# Nuclease and tudor domain-containing protein (TGGT1_238050), Toxoplasma gondii

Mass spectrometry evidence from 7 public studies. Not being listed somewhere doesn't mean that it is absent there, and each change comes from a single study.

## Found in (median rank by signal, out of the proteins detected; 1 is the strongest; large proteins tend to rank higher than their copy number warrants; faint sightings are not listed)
tachyzoites: no. 150 of 4400 (3 studies, 75 to 170)
cultured cells: no. 140 of 2600 (1 study)

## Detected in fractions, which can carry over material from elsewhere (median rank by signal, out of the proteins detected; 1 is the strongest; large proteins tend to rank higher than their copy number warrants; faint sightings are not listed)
tachyzoites, cytoskeleton: no. 290 of 980 (1 study)

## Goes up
Toxoplasma gondii infection vs uninfected — cultured human cells — quantified only in infected (n=6)

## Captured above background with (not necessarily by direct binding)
SDHB-HA pull-down vs QCR2-HA pull-down — anti-HA immunoprecipitations from Toxoplasma gondii tachyzoites — 2.6x (n=4)